ZMO0268 Uncharacterized protein, Zymomonas mobilis

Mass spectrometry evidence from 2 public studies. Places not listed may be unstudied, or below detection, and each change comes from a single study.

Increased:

Zymomonas mobilis ZM4 cultures grown anaerobically; 100% hydrolysate vs minimal medium: 1.8x (n=3)

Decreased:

extracellular fraction (culture supernatant) of Zymomonas mobilis ZM4 expressing Caulobacter crescentus glycosyl hydrolase GH3; cellobiose-adapted growth vs glucose growth: 7.3x (n=3)
extracellular fraction (culture supernatant) of Zymomonas mobilis ZM4 expressing Caulobacter crescentus glycosyl hydrolase GH3; sucrose-adapted growth vs glucose growth: 1.6x (n=3)